**Gallus gallus SMIM20 (Small integral membrane protein 20)**

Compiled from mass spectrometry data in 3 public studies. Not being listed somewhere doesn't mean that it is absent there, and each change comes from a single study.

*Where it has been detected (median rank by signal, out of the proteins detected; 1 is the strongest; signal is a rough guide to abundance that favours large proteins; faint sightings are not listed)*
- brain [rank 2100 of 6300 (1 study)]
- liver [rank 2400 of 5300 (1 study)]

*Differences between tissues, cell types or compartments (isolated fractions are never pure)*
- Gallus gallus embryo cells; migrasomes (collagen) vs cell body: 1.6x lower (n=3)